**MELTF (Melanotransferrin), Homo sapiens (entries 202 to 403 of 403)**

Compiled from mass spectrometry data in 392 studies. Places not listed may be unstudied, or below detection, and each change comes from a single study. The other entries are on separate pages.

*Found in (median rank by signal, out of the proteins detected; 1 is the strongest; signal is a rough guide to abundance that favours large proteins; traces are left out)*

- SEM cells — no. 5700 of 8100 (1 study)

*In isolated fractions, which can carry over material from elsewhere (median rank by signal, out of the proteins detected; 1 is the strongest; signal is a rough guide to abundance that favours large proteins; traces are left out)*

- TOM-1 cells, cell surface — no. 39 of 2300 (1 study)
- N/TERT keratinocytes, cell surface — no. 72 of 2800 (1 study)
- pancreatic cancer cell lines, cell surface — no. 92 of 3600 (1 study)
- SK-MEL-147 cells, extracellular vesicles — no. 35 of 500 (1 study)
- metastatic melanoma tissue, extracellular vesicles — no. 160 of 6000 (1 study)
- MDA-MB-231 cells, cell surface — no. 44 of 310 (2 studies, 28 to 61)
- EBV B lymphoblastoid cells, cell surface — no. 130 of 2700 (1 study)
- KOPN-8 cells, cell surface — no. 120 of 2100 (1 study)
- MDA-MB-231 cells, extracellular vesicles — no. 99 of 1200 (3 studies, 77 to 130)
- KG-1a cells, SMA-resistant membranes — no. 180 of 2700 (1 study)
- B-ALL cell lines, cell surface — no. 98 of 750 (1 study)
- ARPE-19 cells, early endosomes — no. 190 of 2600 (1 study)
- Caco-2 cells, extracellular vesicles — no. 170 of 1700 (1 study)
- RS4;11 cells, cell surface — no. 260 of 2600 (1 study)
- MIA PaCa-2 cells, cell surface — no. 210 of 1300 (1 study)
- ARPE-19 cells, extracellular vesicles — no. 240 of 1700 (1 study)
- cardiac progenitor cells, extracellular vesicles — no. 210 of 1300 (1 study)
- ARH-77 cells, cell surface — no. 300 of 2500 (1 study)
- LAPC-4 cells, extracellular vesicles — no. 470 of 5600 (1 study)
- A431 cells, culture medium — no. 210 of 1100 (1 study)
- ascites, extracellular vesicles — no. 350 of 2900 (1 study)
- SH-SY5Y cells, cell surface — no. 310 of 2300 (1 study)
- colorectal cancer organoids, culture medium — no. 400 of 3700 (1 study)
- DiFi cells, supermeres — no. 220 of 1100 (2 studies, 140 to 320)
- T24 cells, extracellular matrix — no. 210 of 880 (1 study)
- OVCAR-8 cells, cell surface — no. 270 of 1300 (1 study)
- MIA PaCa-2 cells, culture medium — no. 340 of 1900 (2 studies, 200 to 480)
- aortic valve, extracellular vesicles — no. 240 of 900 (1 study)
- fibroblasts, culture medium — no. 300 of 1300 (1 study)
- ARPE-19 cells, late endosomes — no. 400 of 2400 (1 study)
- amniotic fluid, extracellular vesicles — no. 500 of 3400 (3 studies, 160 to 580)
- urine, extracellular vesicles — no. 350 of 1600 (6 studies, 190 to 450)
- A549 cells, early endosomes (Homo sapiens with Influenza A virus) — no. 760 of 7400 (1 study)
- MDA-MB-231 cells, mitochondria — no. 420 of 2100 (1 study)
- AGS cells, extracellular vesicles — no. 350 of 1400 (1 study)
- PNT2 cells, membranes — no. 510 of 3000 (1 study)
- HaCaT cells, cell surface — no. 310 of 1100 (1 study)
- MDA-MB-231 cells, culture medium — no. 490 of 2700 (1 study)
- Caco-2 cells, membranes — no. 480 of 2600 (1 study)
- A549 cells, late endosomes (Homo sapiens with Influenza A virus) — no. 850 of 7200 (1 study)
- saliva, extracellular vesicles — no. 340 of 1100 (1 study)
- REH cells, cell surface — no. 490 of 2300 (1 study)
- MCF-12F cells, mitochondria — no. 470 of 2100 (1 study)
- AMO-1 cells, cell surface — no. 540 of 2600 (3 studies, 350 to 650)
- RKO cells, culture medium — no. 500 of 2200 (1 study)
- SW480 cells, extracellular vesicles — no. 430 of 1600 (2 studies, 360 to 500)
- AGS cells, extracellular vesicles (Homo sapiens with Helicobacter pylori) — no. 440 of 1600 (1 study)
- HBEC34-KT cells, culture medium — no. 830 of 5000 (1 study)
- cerebral cortex, microvessels — no. 920 of 6100 (1 study)
- colorectal cancer cell lines, culture medium — no. 760 of 4100 (1 study)
- pancreatic cancer cell lines, culture medium — no. 670 of 2900 (2 studies, 120 to 1200)
- SH-SY5Y cells, mitochondria — no. 680 of 3000 (1 study)
- P493-6 cells, membranes — no. 680 of 2700 (1 study)
- HCT116 cells, membranes — no. 840 of 3800 (1 study)
- SW480 cells, culture medium — no. 1000 of 5100 (1 study)
- HCT116 cells, culture medium — no. 730 of 2500 (1 study)
- plasma cells, cell surface — no. 880 of 3500 (1 study)
- MDA-MB-231 cells, membranes — no. 1000 of 4300 (1 study)
- neuroblastoma xenograft, plasma membrane — no. 1000 of 4400 (1 study)
- nasal epithelial cells, mucus — no. 990 of 4000 (1 study)

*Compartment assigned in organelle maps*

- plasma membrane — U2OS cells, HEK293 cells, THP-1 cells, iNeurons, A549 cells

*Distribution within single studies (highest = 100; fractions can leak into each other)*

- biliary tract cancer cell lines 100, thyroid cancer cells 98, skin cancer cell lines 45, upper aerodigestive tract cancer cell lines 37, down to urinary tract cancer cells 9
- HCC1937 cells 100, HCC70 cells 62, HCC1569 cells 35, HCC1954 cells 34, down to LCC2 cells 23
- MDA-MB-157 cells 100, SUM149PT cells 92, BT-20 cells 82, HCC1143 cells 67, down to CAL-51 cells 25
- MDA-MB-231 cells 100, HCC1937 cells 71, HCC1599 cells 42, MDA-MB-468 cells 27, down to SUM185PE cells 23
- hepatic stellate cells 100, liver sinusoidal endothelial cells 2
- TOM-1 cells cell surface 100, KOPN-8 cells cell surface 21, EBV B lymphoblastoid cells cell surface 21, RS4;11 cells cell surface 8, down to SUP-B15 cells cell surface 1
- MM1 cells 100, HL-60 cells 54, SD-1 cells 45, MM6 cells 36, down to KG-1 cells 8
- SH-4 cells 100, A375 cells 69, SK-MEL-3 cells 37, G-361 cells 26, down to RPMI-7951 cells 2
- Kasumi-2 cells 100, MHH-CALL-2 cells 82, TMD5 cells 73, Kasumi-10 cells 64, down to TALL-104 cells 7
- SU.86.86 cells 100, KYSE-270 cells 49, COR-L24 cells 17, TT cells 15
- Caco-2 cells membranes 100, PNT2 cells membranes 87
- HuH-6 cells 100, SNU-387 cells 24, PH5CH hepatocytes 18, PLC/PRF/5 cells 16, down to Huh7 cells 2
- SK-MEL-2 cells 100, SK-MEL-147 cells 42, NCI-H1975 cells 25, A431 cells 9, down to K562 cells 1
- colorectal cancer cell lines culture medium 100, pancreatic cancer cell lines culture medium 59, cancer-associated fibroblasts culture medium 43, lung cancer cell lines culture medium 39
- Panc 10.05 cells 100, SW1990 cells 57, MIA PaCa-2 cells 16, PANC-1 cells 1, down to AsPC-1 cells 1
- Huh-6 cells 100, SNU-387 cells 23, PH5CH cells 18, PH5CH-LTm cells 16, down to Huh7 cells 2
- NCI-H1975 cells culture medium 100, NCI-H1437 cells culture medium 64, NCI-H23 cells culture medium 16
- fractions of DiFi cells: extracellular vesicles 100, heavy extracellular vesicles 35
- MDA-MB-231 cells mitochondria 100, MCF-12F cells mitochondria 43, T47D cells mitochondria 3
- fractions of HEK293T cells: REEP5-positive ER membrane vesicles 100, microsomes 66, whole 38
- fractions of MDA-MB-231 cells: small extracellular vesicles 100, motile vesicles 89, large extracellular vesicles 88, blebbisomes 43

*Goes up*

- human A431 epidermoid carcinoma cells | gefitinib (48 h) vs untreated, both with control siRNA | 1.3x (n=3)
- human A431 epidermoid carcinoma cells | gefitinib (48 h) vs untreated, both with BCL6 siRNA | 1.3x (n=3)
- human A549 lung adenocarcinoma cells expressing ACE2 and H2B-mRFP, infected with SARS-CoV-2 | MDM2 knockout vs non-targeting control, both infected with SARS-CoV-2 | 1.5x (n=4)
- human A549 lung adenocarcinoma cells | bleomycin (60 ug/mL, 72 h) vs DMSO control | 1.9x (n=5)
- human A549 lung carcinoma cells | cisplatin vs dimethylformamide vehicle | 1.6x (n=5)
- primary B cells isolated from human peripheral blood and cultured | EBV infection (4 days) vs uninfected | 3.4x (n=3)
- primary B cells isolated from human peripheral blood and cultured | EBV infection (7 days) vs uninfected | 5.6x (n=3)
- primary B cells isolated from human peripheral blood and cultured | EBV infection (14 days) vs uninfected | 8.2x (n=3)
- primary B cells isolated from human peripheral blood and cultured | EBV infection (28 days) vs uninfected | 12x (n=3)
- brain tissue from human donors | c9+FTLD-TDP vs healthy control | 2.2x (n=10)
- embryoid bodies differentiated from human hi12 iPSCs vs human hi12 induced pluripotent stem cells | embryoid bodies vs iPSCs | 1.8x (n=3)
- microdissected parenchymal regions of pancreas from pancreatic ductal adenocarcinoma patients | neoplastic parenchyma vs histologically healthy acinar parenchyma | 3.1x (n=9)
- human HEK293 cells | COX6B1 knockout vs wild type | 1.6x (n=3)
- human HEK293 cells | ATP5F1B knockout vs wild type | 1.9x (n=3)
- human HEK293T cells | chronic heat stress 39 °C for 4 days vs 37 °C, wild type | 1.9x (n=3)
- human HEK293T cells | chronic heat stress 39 °C for 4 days vs 37 °C, Hsp90β knockout | 2.5x (n=3)
- human HepG2 cells | simvastatin (25 µM, 48 h) vs vehicle control | 2.8x (n=3, technical repeats)
- human HT-1080 fibrosarcoma cells | miR-940 overexpression vs control pre-miR transfection | 1.9x (n=4)
- human HT29 colorectal cancer cells | PHD2 and GSTP1 double knockout vs control | 1.6x (n=3)
- human Huh7 hepatoma cells | MERS-CoV infection (24 h) vs mock | 1.4x (n=3)
- induced hepatocytes differentiated from human iPSCs in culture vs human induced pluripotent stem cells | induced hepatocytes vs iPSCs, both control | quantified only in iHep control (n=5)
- H9 human embryonic stem cells differentiating into induced neurons by NGN2 induction | day 1 vs day 0 of neuronal differentiation | 2.3x (n=2)
- H9 human embryonic stem cells differentiating into induced neurons by NGN2 induction | day 2 vs day 0 of neuronal differentiation | 5.5x (n=2)
- H9 human embryonic stem cells differentiating into induced neurons by NGN2 induction | day 4 vs day 0 of neuronal differentiation | 6.3x (n=2)
- H9 human embryonic stem cells differentiating into induced neurons by NGN2 induction | day 6 vs day 0 of neuronal differentiation | 5.4x (n=2); this study has 4 more such comparisons
- human iPSC-derived cardiomyocytes | day 60 vs day 5 of maturation, cTnC D65A mutant | 23x (n=3)
- human Ff-I01 iPSCs differentiated into hepatocyte-like cells in 2D culture | day 4 of differentiation vs day 0 iPSCs | 2.5x (n=2)
- human Ff-I01 iPSCs differentiated into hepatocyte-like cells in 2D culture | day 11 of differentiation vs day 0 iPSCs | 2x (n=3)
- human Ff-I01 iPSCs differentiated into hepatocyte-like cells in 2D culture | day 13 of differentiation vs day 0 iPSCs | 4.8x (n=3)
- human Ff-I01 iPSCs differentiated into hepatocyte-like cells in 2D culture | day 17 of differentiation vs day 0 iPSCs | 7.5x (n=2)
- human Ff-I01 iPSCs differentiated into hepatocyte-like cells in 2D culture | day 21 of differentiation vs day 0 iPSCs | 4.5x (n=3)
- human K029A melanoma cells | pitavastatin (24 h) vs DMSO, in BRAF-inhibitor resistant cells | 1.4x (n=3)
- chronically BRAF-inhibitor adapted human K029A melanoma cells | pitavastatin (24 h) vs DMSO, in LacZ-expressing cells | 1.4x (n=3)
- early-stage non-small cell lung cancer tumours | squamous cell carcinoma vs adenocarcinoma | 1.5x (n=32)
- early-stage non-small cell lung cancer tumours | large cell neuroendocrine carcinoma vs adenocarcinoma | 1.3x (n=10)
- human MDA-MB-231 breast cancer cells | palbociclib (7 days) vs DMSO, in serum-containing medium | 2.8x (n=2)
- human MDA-MB-231 breast cancer cells | palbociclib (7 days) vs DMSO, serum-free medium for the last 24 h | 2.6x (n=3)
- serum-free culture medium of human MDA-MB-231 breast cancer cells | palbociclib (7 days) vs DMSO | 1.5x (n=3)
- human MDA-MB-231 breast cancer cells vs human MCF-10A breast epithelial cells | MDA-MB-231 triple-negative breast cancer cells vs non-tumorigenic MCF-10A cells | 2.1x (n=9)
- human NB1 neuroblastoma cells | ALKAL2 with lorlatinib vs ALKAL2 alone, 24 h | 1.5x (n=2)
- human NCI-H1944 lung adenocarcinoma cells | IFN-γ (48 h) vs no IFN-γ, both with negative control siRNA | 1.5x (n=3)
- human NCI-H510 small cell lung cancer cells with doxycycline-inducible ONECUT2 | ONECUT2 induction with doxycycline vs uninduced | 4.8x (n=4)
- human OCI-Ly18 diffuse large B cell lymphoma cells | DOT1L inhibitor plus EZH2 inhibitor vs DMSO | 8.2x (n=4)
- human OVCAR3 ovarian cancer cells | wheldone (1 µM, 24 h) vs DMSO | 1.5x (n=3)
- human PaTu-8902 pancreatic cancer cells | 5 uM brequinar (24 h) vs DMSO | 1.5x (n=3)
- human PaTu-8902 pancreatic cancer cells | 500 nM brequinar (7 days) vs DMSO | 4.7x (n=3)
- human PaTu-8902 pancreatic cancer cells | 5 uM brequinar (7 days) vs DMSO | 7.1x (n=3)
- human PaTu-8988T pancreatic cancer cells | 5 uM brequinar (24 h) vs DMSO | 1.6x (n=3)
- laser-microdissected cells from formalin-fixed prostate tissue of a patient with signet ring cell carcinoma | signet ring carcinoma cells vs non-cancerous epithelial cells | 3.3x (n=3)
- human ReNcell neural stem cells differentiated into neurons | day 8 vs day 0 of neuronal induction, 2D culture | 2.4x (n=2)
- human ReNcell neural stem cells differentiated into neurons | day 8 vs day 0 of neuronal induction, 3D culture | 2.1x (n=2)
- in vitro differentiated human SGBS adipocytes | 10 µM TBBPA vs DMSO (8 days) | 1.8x (n=4)
- human SH-SY5Y neuroblastoma cells | FT671 vs DMSO, undifferentiated | quantified only in Undiff FT671 (n=3)
- human SH-SY5Y neuroblastoma cells | retinoic acid in 10% FBS for 6 days vs undifferentiated | 2.4x (n=3)
- human SH-SY5Y neuroblastoma cells | retinoic acid then retinoic acid plus TPA in 10% FBS for 6 days vs undifferentiated | 2.8x (n=3)
- human SH-SY5Y neuroblastoma cells | retinoic acid then retinoic acid plus TPA in 3% FBS for 6 days vs undifferentiated | 1.8x (n=3)
- human SH-SY5Y neuroblastoma cells | differentiation for 10 days vs undifferentiated, wild type | 2.7x (n=3)
- skin tape strips from adults with moderate-to-severe atopic dermatitis, abrocitinib arm | abrocitinib 4 weeks vs before treatment, lesional skin | 4.5x (n=11)
- human SKOV3-IP1 ovarian cancer cells | 500 nM decitabine vs untreated | quantified only in decitabine (n=3)
- PMA-differentiated human THP-1 macrophages | MVA infection (12 h) vs mock-infected (12 h) | 1.4x (n=2)

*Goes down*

- 3D intestinal tissue model of human colon | Entamoeba histolytica infection vs uninfected | 1.7x (n=3)
- BRAF-inhibitor-resistant human A375R melanoma cells selected with PLX4032 | CR-1-31-B (10 nM, 36 h) vs DMSO | 2.3x (n=4)
- extracellular vesicles isolated from human amniotic fluid | term vs second trimester gestation | 4.7x (n=6)
- surgically resected breast tissue from patients with triple-negative breast cancer | triple-negative breast tumor vs matched adjacent non-tumor tissue | 3x (n=9)
- human Calu-3 cells | SARS-CoV-2 infection (24 h) vs mock | 1.3x (n=3)
- cultured human cells | FBL knockdown vs scrambled control, 96 h | 2x (n=3)
- adipocytes differentiated in culture from stromal vascular fraction cells of human subcutaneous adipose tissue | rosiglitazone vs solvent control | 3.5x (n=7)
- human HCC827 lung adenocarcinoma cells | gefitinib-resistant HCC827/GR vs parental HCC827 | 2.3x (n=3)
- human HCT116 colorectal cancer cells | BRG1 knockout after 8 months vs early time point | 1.5x (n=2)
- human HEK293 cells | alternative oxidase expression vs none, in COX4I1/COX4I2 knockout cells | 2.5x (n=3, technical repeats)
- human HEK293 cells | BI03058451 (1 µM, 24 h) vs DMSO | 1.3x (n=3)
- human HEK293T cells | chronic heat stress 39 °C for 1 day vs 37 °C, wild type | 1.9x (n=3)
- human HEK293T cells | 0.2 mM CoCl2 (24 h) vs untreated | 1.7x (n=3)
- human hiPSC-derived Ngn2-induced neurons vs human hiPSCs | Ngn2-induced neurons (18 days) vs hiPSCs | 3.6x (n=2)
- human K029A melanoma cells | chronic BRAF-inhibitor resistant vs parental, both DMSO-treated | 1.9x (n=3)
- human K029A melanoma cells | pitavastatin plus GGPP vs pitavastatin alone, in BRAF-inhibitor resistant cells | 1.5x (n=3)
- fresh-frozen tumour tissue from patients with liver or bile duct cancers | hepatocellular carcinoma vs intrahepatic cholangiocarcinoma on normal liver | 6.9x (n=6)
- human LUHMES cells differentiated towards neurons in culture | day 15 of differentiation vs day 0, wild type | 1.6x (n=3)
- membrane proteins from human lung adenocarcinoma cell lines | CL1-5 cell line vs CL1-0 cell line | 1.6x (n=3)
- human MDA-MB-231 breast cancer cells | PLXNB2 siRNA knockdown vs control siRNA, both as clusters | 1.5x (n=3)
- human MDA-MB-231 breast cancer cells | BMH-21 (18 h) vs untreated | 1.6x (n=5)
- primary human myotubes differentiated in culture from skeletal muscle myoblasts in serum-free medium | IGF1 supplementation vs none, day 3 of differentiation | 1.7x (n=4)
- primary human myotubes differentiated in culture from skeletal muscle myoblasts in serum-free medium | IGF1 supplementation vs none, day 5 of differentiation | 6.3x (n=4)
- primary human myotubes differentiated in culture from skeletal muscle myoblasts in serum-free medium | IGF1 supplementation vs none, day 7 of differentiation | 2.7x (n=4)
- primary human myotubes differentiated in culture from skeletal muscle myoblasts in serum-free medium | IGF1 supplementation vs none, day 8 of differentiation | 3.7x (n=4); this study has 3 more such comparisons
- human OMM2.5 uveal melanoma cells expressing Cas9 with a doxycycline-inducible CDS2 sgRNA | doxycycline-induced CDS2 knockout vs DMSO vehicle | 1.4x (n=3)
- patient-derived organoids from metastatic prostate cancer (line B110L) | olaparib plus abiraterone vs olaparib alone (24 h) | 12x (n=2)
- human PSN1 pancreatic cancer cells | JNJ-64619178 plus indisulam (96 h) vs DMSO | 1.6x (n=8)
- human SH-SY5Y neuroblastoma cells | differentiated vs undifferentiated, wild type | 4.4x (n=3)
- human SK-N-BE2 neuroblastoma cells | VZV infection (48 h) vs uninfected | 1.7x (n=12)
- human SW1222 colorectal cancer cells | acidic pH 6.4 vs pH 7.4, both in hypoxia | 1.6x (n=3)
- human U-2 OS osteosarcoma cells | CPSF6 knockdown vs non-silencing control, both at 32 °C | 1.7x (n=4)
- urine of adult people | CKD stage 3 vs healthy controls | 48x (n=6)
- urine of adult people | CKD stage 5 vs healthy controls | 67x (n=6)
- urine of adult people | CKD stage 5 vs CKD stage 1 | 28x (n=9)
- urine of people in living kidney transplantation | recipients 4 weeks after transplantation vs donors before transplantation | 3.7x (n=23)
- urine of people in living kidney transplantation | recipients 1 year after transplantation vs donors before transplantation | 2.4x (n=4)

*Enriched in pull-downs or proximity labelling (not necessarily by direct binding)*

- streptavidin pull-downs of surface proximity-biotinylated proteins from human BLM melanoma cells | anti-PD-L1 proximity biotinylation pull-down vs IgG1 isotype control | 5.5x (n=3)
- anti-HA pull-downs from human HEK293 cells | wild-type HA-N-MYC pull-down vs control pull-down | 2.3x (n=2)
- anti-HA pull-downs from human HEK293 cells | P44L HA-N-MYC pull-down vs control pull-down | 3.4x (n=2)
- streptavidin pull-downs of cell-surface proximity-labelled human MEL562 melanoma cells | TLR7 probe vs IgG control | 20x (n=3)
- anti-mesothelin immunoprecipitates from human NOMO-1 acute myeloid leukemia cells | MSLN immunoprecipitation in wild-type vs MSLN knockout cells | 3.8x (n=5)
- streptavidin pull-downs from human cells with doxycycline-induced NRAS Q61R expression after 14 days of senescence induction | 673A-Ald probe pull-down vs DMSO no-probe control | quantified only in 673A-Ald probe (n=4)
- NeutrAvidin pull-downs from polarized human T84 cell monolayers on transwell inserts | basolateral biotinylated pull-down vs non-biotinylated background | 23x (n=4)

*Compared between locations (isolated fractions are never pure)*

- extracellular vesicles isolated by density gradient from postmortem brain tissue of individuals with Alzheimer's disease | density fraction 4 (endo-lysosomal-enriched EVs) vs fraction 1 (plasma membrane-enriched EVs) | 4x lower (n=8)
- extracellular vesicles isolated by density gradient from postmortem brain tissue of individuals with Alzheimer's disease | density fraction 8 vs fraction 1 | 3.7x lower (n=5)
- Homo sapiens cardiac progenitor cells extracellular vesicles | P1 subpopulation vs unfractionated bulk sEVs | 3.8x higher (n=4)
- Homo sapiens cardiac progenitor cells extracellular vesicles | P3 subpopulation vs unfractionated bulk sEVs | 2.4x lower (n=4)
- small extracellular vesicles from human cardiac progenitor cell cultures, SEC-separated | P1 vs P2 subpopulation | 3.6x higher (n=4)
- small extracellular vesicles from human cardiac progenitor cell cultures, SEC-separated | P3 vs P2 subpopulation | 2.8x lower (n=4)
- cortical brain tissue of healthy adult humans | isolated cerebral vessels vs bulk cortical tissue | 17x higher (n=4)
- conditioned medium of human DiFi colorectal cancer cells grown in a 3D hollow-fiber bioreactor | non-vesicular fraction vs small EVs | quantified only in Small EVs (n=4)
- Homo sapiens foreskin fibroblasts | nuclear vs cytoplasmic fraction, mock-infected | quantified only in Nucleus mock (n=3)
- human HEK293T cells expressing cleavable epitope-tagged REEP5 | microsomes vs cell lysate | 1.6x higher (n=3)
- Homo sapiens | hepatic stellate cells vs hepatocytes | quantified only in Stellate cells (n=3)
- human neural stem cells | nucleus vs whole cell input | 1.8x higher (n=4)
- human neural stem cells | nucleus vs cytosol | 1.6x higher (n=4)
- human SW480 colorectal cancer cells | small extracellular vesicles vs cell lysate | quantified only in SW480 sEV (n=3)
- human SW480 colorectal cancer cells | large extracellular vesicles vs cell lysate | quantified only in SW480 lEV (n=3)